HSPA9 – Stress-70 protein, mitochondrial, Equus caballus

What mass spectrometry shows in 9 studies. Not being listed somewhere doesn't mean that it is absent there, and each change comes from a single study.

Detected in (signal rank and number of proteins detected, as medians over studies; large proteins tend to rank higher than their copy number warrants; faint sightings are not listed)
myofibroblasts; rank 89 of 3200 (1 study)
right ventricle; rank 110 of 4600 (1 study)
yolk sac fluid; rank 44 of 660 (1 study)
left atrium; rank 130 of 3100 (3 studies, 110 to 270)
left ventricle; rank 180 of 3600 (2 studies, 120 to 240)
right atrium; rank 190 of 3900 (2 studies, 120 to 270)
superficial digital flexor tendon; rank 280 of 4600 (1 study)
common digital extensor tendon; rank 270 of 3800 (1 study)
deep digital flexor tendon; rank 320 of 3900 (1 study)
dental pulp; rank 200 of 880 (1 study)
endometrium; rank 480 of 2000 (1 study)
articular cartilage; rank 850 of 3000 (1 study)